**Cyth1 Cytohesin-1, Mus musculus**

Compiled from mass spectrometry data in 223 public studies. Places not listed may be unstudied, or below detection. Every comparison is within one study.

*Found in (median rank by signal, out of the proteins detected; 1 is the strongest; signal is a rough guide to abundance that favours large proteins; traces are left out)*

blood plasma | no. 480 of 2400 (1 study)
cortical GFP-negative cells | no. 730 of 3200 (1 study)
induced regulatory T cells | no. 860 of 3800 (1 study)
activated CD4+ T cells | no. 1000 of 4600 (2 studies, 880 to 1100)
nucleus accumbens | no. 1300 of 5400 (1 study)
naive CD4+ T cells | no. 1100 of 3500 (4 studies, 700 to 1800)
γδT17 cells | no. 1700 of 6100 (1 study)
thymus | no. 1900 of 7800 (3 studies, 1800 to 3000)
spleen T cells | no. 1300 of 3300 (1 study)
bone marrow | no. 2000 of 7600 (2 studies, 1200 to 2700)
spinal cord macrophages | no. 2200 of 8400 (1 study)
glomerular endothelial cells | no. 1500 of 4000 (1 study)
spleen B cells | no. 1900 of 5900 (2 studies, 1700 to 2000)
large intestine | no. 2100 of 7300 (1 study)
B cells | no. 2000 of 6000 (3 studies, 1600 to 2800)
right ventricle | no. 1700 of 4800 (2 studies, 1400 to 2100)
kidney glomerulus | no. 2400 of 8800 (1 study)
thalamus | no. 2400 of 8800 (1 study)
soleus muscle | no. 1900 of 4900 (4 studies, 1300 to 2800)
skeletal muscle | no. 1700 of 3800 (7 studies, 1400 to 3700)
gastrocnemius muscle | no. 1700 of 3800 (4 studies, 1200 to 2500)
blood myeloid cells | no. 2200 of 6000 (1 study)
diaphragm | no. 2200 of 6100 (1 study)
tibialis anterior muscle | no. 1500 of 3000 (1 study)
nucleus pulposus | no. 1800 of 4300 (1 study)
spleen | no. 2400 of 7000 (10 studies, middle half 1700 to 3200)
CD4+ T cells | no. 2400 of 7100 (7 studies, 1600 to 3100)
peritoneal macrophages | no. 2500 of 6800 (1 study)
liver sinusoidal endothelial cells | no. 2400 of 6500 (1 study)
naive CD8+ T cells | no. 2100 of 4700 (2 studies, 1800 to 2400)
stomach | no. 2800 of 7700 (2 studies, 2000 to 3500)
striatum | no. 2800 of 7700 (2 studies, 2100 to 3500)
Th2 cells | no. 2700 of 7200 (2 studies, 2000 to 3400)
quadriceps muscle | no. 2000 of 4000 (3 studies, 620 to 2100)
bone marrow pro/pre-B cells | no. 2100 of 4200 (1 study)
gonadal adipose tissue | no. 2600 of 6400 (1 study)
bone marrow inflammatory monocytes | no. 2700 of 6700 (1 study)
forebrain | no. 2900 of 7600 (1 study)
T-cell blasts | no. 2200 of 4100 (1 study)
peritoneal exudate cells | no. 2300 of 4700 (1 study)
activated B cells | no. 3000 of 7800 (2 studies, 1800 to 4200)
cardiomyocytes | no. 2600 of 5800 (2 studies, 2200 to 3000)
T cells | no. 2700 of 6100 (3 studies, 1500 to 2700)
marginal zone B cells | no. 2400 of 4900 (1 study)
splenic marginal zone B cells | no. 2400 of 4900 (1 study)
prefrontal cortex | no. 2700 of 6200 (3 studies, 1700 to 3700)
colon | no. 3300 of 8800 (3 studies, 3300 to 3400)
CD8+ T cells | no. 2900 of 6700 (11 studies, middle half 2100 to 3400)
cultured microglia | no. 3000 of 7000 (1 study)
heart | no. 2700 of 5700 (8 studies, middle half 2300 to 2900)
muscle | no. 2100 of 3500 (2 studies, 2000 to 2200)
bone marrow-derived dendritic cells | no. 2100 of 3200 (1 study)
fetal liver HSPCs | no. 2200 of 3800 (1 study)
lymph node T cells | no. 3000 of 7000 (1 study)
bone marrow-derived macrophages | no. 2900 of 6300 (4 studies, 2100 to 3800)
bone marrow neutrophils | no. 2400 of 4100 (2 studies, 2300 to 2400)
left ventricle | no. 2600 of 4900 (4 studies, 1300 to 3200)
lung neutrophils | no. 2400 of 4000 (2 studies, 2200 to 2600)
subcutaneous white adipose tissue | no. 2900 of 5900 (2 studies, 2500 to 3300)
cortex | no. 3100 of 6700 (1 study)
microglia | no. 3300 of 7400 (3 studies, 3200 to 4900)
glomerulus | no. 3100 of 6200 (4 studies, 2500 to 3700)
peritoneal mast cells | no. 2700 of 4700 (1 study)
brain | no. 3200 of 6600 (21 studies, middle half 2300 to 3700)
cerebral cortex | no. 3300 of 6800 (5 studies, 3100 to 4600)
liver | no. 3500 of 7500 (10 studies, middle half 3100 to 4100)
retina | no. 3300 of 6700 (4 studies, 1900 to 4400)
kidney | no. 3200 of 6200 (8 studies, middle half 2900 to 3300)
cerebellum | no. 3300 of 6700 (4 studies, 800 to 3700)
NIH-3T3 cells | no. 3400 of 6800 (1 study)
spermatocytes | no. 3500 of 7000 (1 study)
hippocampus | no. 3200 of 5900 (16 studies, middle half 2600 to 3400)
lung | no. 3400 of 6500 (12 studies, middle half 2400 to 3600)
heart left ventricle | no. 3000 of 5100 (2 studies, 2600 to 3400)
natural killer cells | no. 2900 of 4600 (1 study)
B16 cells | no. 3200 of 5600 (1 study)
gonadal white adipocytes | no. 3800 of 7600 (1 study)
liver endothelial cells | no. 2800 of 4100 (1 study)
small intestine | no. 3400 of 6000 (2 studies, 3100 to 3700)
dorsal root ganglion | no. 4100 of 8800 (2 studies, 3800 to 4400)
bone marrow monocytes | no. 2800 of 4100 (1 study)
brown adipose tissue | no. 3500 of 6100 (3 studies, 2800 to 4000)
MIN6 cells | no. 4200 of 8300 (1 study)
IMG microglial cells | no. 4200 of 8100 (1 study)
Th17 cells | no. 3200 of 4600 (2 studies, 2200 to 4200)
hematopoietic progenitor cells | no. 3900 of 6600 (1 study)
cytotoxic T cells | no. 3900 of 6700 (4 studies, 3700 to 4100)
embryonic stem cells | no. 4100 of 7300 (2 studies, 4000 to 4200)
subcutaneous adipose tissue | no. 4500 of 8700 (1 study)
visceral adipose tissue | no. 4600 of 8700 (1 study)
hypothalamus | no. 4000 of 6600 (2 studies, 3900 to 4200)
ileum | no. 3900 of 6100 (1 study)
intestinal epithelial cells | no. 4300 of 7300 (1 study)
mast cells | no. 4100 of 6600 (1 study)
preosteoclasts | no. 3800 of 5600 (1 study)
hippocampal neurons | no. 4500 of 7300 (2 studies, 4400 to 4600)
cardiac outflow tract | no. 4200 of 6200 (1 study)
ovary | no. 4700 of 7900 (1 study)
distal colon | no. 4100 of 6000 (1 study)
cortical neurons | no. 4600 of 7300 (2 studies, 3900 to 5200)
proximal colon | no. 4100 of 5900 (1 study)
BV-2 cells | no. 4900 of 8100 (1 study)
kidney tubules | no. 4500 of 6600 (1 study)
glomeruli | no. 5500 of 9700 (1 study)
splenic red pulp macrophages | no. 4500 of 6400 (1 study)
colon epithelial cells | no. 4700 of 6800 (1 study)
podocytes | no. 5000 of 7400 (1 study)
embryonic fibroblasts | no. 5400 of 8300 (4 studies, 3900 to 5700)
primary neurons | no. 5800 of 9200 (1 study)
hepatoma cells | no. 5800 of 8600 (1 study)

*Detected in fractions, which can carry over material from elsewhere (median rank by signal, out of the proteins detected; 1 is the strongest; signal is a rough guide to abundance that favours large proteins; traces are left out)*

T-cell blasts, T-cell immunological synaptosomes | no. 490 of 3300 (1 study)
hippocampus, synaptosomes | no. 1100 of 5000 (1 study)
bone marrow, cytoplasm | no. 1400 of 7300 (1 study)
brain and spinal cord, myelin | no. 1200 of 4400 (1 study)

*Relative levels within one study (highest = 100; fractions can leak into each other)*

glomerular endothelial cells 100, mesangial cells 20
cultured microglia 100, BV-2 cells 24, microglia 2
brain 100, kidney 43, liver 37
brain 100, heart 59, bone marrow 54, skeletal muscle 54, down to liver 14
fractions of neural stem cells: nucleus 100, whole 28, cytosol 20

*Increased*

TLR9 ligand added vs none, in Rock1 knockout B cells stimulated with anti-IgM and anti-CD40, in splenic CD23+ B cells from mice, purified and stimulated in vitro: 1.3× (n=4)
wild-type C. rodentium-attached cells (6 dpi) vs uninfected, in EpCAM+ colonic epithelial cells sorted from distal colon of C57BL/6 mice: 1.4× (n=3)
CRM12 C. rodentium-attached cells (6 dpi) vs uninfected, in EpCAM+ colonic epithelial cells sorted from distal colon of C57BL/6 mice: 1.5× (n=3)
day 4 neutrophils vs day 0 progenitors, control cells, in neutrophils differentiated from mouse Hoxb8 cells for 4 days vs mouse Hoxb8 cell-derived progenitors, before differentiation: 3.1× (n=3)
4 weeks vs 1 week of age, in spleen of C57BL/6J mice: 1.6× (n=10)

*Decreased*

activated vs naive, in primary B cells from mouse lymph nodes: 3.4× (n=3)
anti-IgM (40 h) vs naive, in B cells purified from lymph nodes of adult C57BL/6 mice: 1.9× (n=3)
anti-IgM + anti-CD40 (40 h) vs naive, in B cells purified from lymph nodes of adult C57BL/6 mice: 2× (n=3)
anti-IgM + anti-CD40 + IL-4 (40 h) vs naive, in B cells purified from lymph nodes of adult C57BL/6 mice: 3.4× (n=3)
anti-IgM + IL-4 (40 h) vs naive, in B cells purified from lymph nodes of adult C57BL/6 mice: 3.9× (n=3)
CD3/CD28 activation for 24 h vs non-stimulated, empty vector, in primary CD4+ T cells from mice transduced with an empty vector: 1.7× (n=4)
CD3/CD28 activation for 48 h vs non-stimulated, empty vector, in primary CD4+ T cells from mice transduced with an empty vector: 1.9× (n=4)
Dot1l knockout vs wild type, in mouse CD8 T cells activated and expanded in culture for 8 days: 2× (n=4)
SGC-0946 vs DMSO, in mouse CD8 T cells activated and expanded in culture for 8 days: 1.5× (n=4)
CD3/CD28 stimulation for 48 h vs not stimulated, Foxk1 knockout, in CD8+ T cells from wild-type mice: 1.8× (n=4)
COX10 knockout vs wild type, in gastrocnemius muscle of adult male mice: 1.5× (n=3)
CCDC134 knockout vs control sgRen, in Hoxb8-immortalized myeloid progenitors from C57BL/6 mice differentiated into macrophages in culture: 1.5× (n=4)
24 h activation with anti-CD3/CD28 vs resting, young mice, in naive CD4+ T cells purified from spleens of mice: 3× (n=3)
Pkp2 conditional knockout vs control, in right ventricle of mice: 1.4× (n=5)
zygotene vs leptotene spermatocytes, in sorted male germ cells from mouse testis: 1.5× (n=3)
early pachytene vs zygotene spermatocytes, in sorted male germ cells from mouse testis: 2.3× (n=3)
activated (CD11a-positive) vs control (CD11a-negative) CD4+ T cells, in wild-type mice, in flow-sorted splenic CD4+ T cells from Plasmodium chabaudi-infected mice at day 6 of infection: 1.5× (n=3)

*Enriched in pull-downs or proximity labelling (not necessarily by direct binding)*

PSD95 intrabody-TurboID vs control TurboID, wild-type mice, 1 month, in biotinylated proteins captured from hippocampal CA1 pyramidal neurons of mice: 2.6× (n=4)
PSD95 intrabody-TurboID vs control TurboID, AppNL-G-F mice, 1 month, in biotinylated proteins captured from hippocampal CA1 pyramidal neurons of mice: 3.1× (n=4)
PSD-targeted TurboID vs no TurboID, in streptavidin pull-downs from somatosensory cortex of Tlx3-Cre mice (layer 5 IT neurons): quantified only in Tlx3 PSD (n=2)
PSD-targeted TurboID vs cytoplasmic TurboID, in streptavidin pull-downs from somatosensory cortex of Tlx3-Cre mice (layer 5 IT neurons): 3.4× (n=3)
PSD-targeted TurboID vs no TurboID, in streptavidin pull-downs from somatosensory cortex of Sim1-Cre mice (layer 5 PT neurons): quantified only in Sim1 PSD (n=2)
PSD-targeted TurboID vs cytoplasmic TurboID, in streptavidin pull-downs from somatosensory cortex of Sim1-Cre mice (layer 5 PT neurons): 2.1× (n=3)

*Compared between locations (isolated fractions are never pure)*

GFP-positive interneurons vs GFP-negative cells, both from sham mice, in Mus musculus: 2.2× lower (n=6)
cTECs vs mTECs, in Mus musculus: 1.4× higher (n=3)
kidney vs brain, in Mus musculus: 2.4× lower (n=2)
left atrium vs left ventricle, in heart tissue of mice: 2.7× lower (n=3)
liver vs brain, in Mus musculus: 2.8× lower (n=2)
lung vs liver, ZT10, in Mus musculus nuclear extract: 2.9× higher (n=3)
mesangial cells vs endothelial cells, in Mus musculus: 4.9× lower (n=5)
nucleus vs whole cell input, in mouse neural stem cells: 3.6× higher (n=4)
nucleus vs cytosol, in mouse neural stem cells: 4.8× higher (n=4)
TIS vs parental cell lysate, in Mus musculus T-cell blasts: 17× higher (n=3)
exosomes vs parental cell lysate, in Mus musculus T-cell blasts: 3.3× higher (n=3)
exosomes vs parental cell lysate, in Mus musculus T-cell blasts: 3.2× higher (n=3)
thymus vs spleen, in Mus musculus: 1.8× lower (n=3)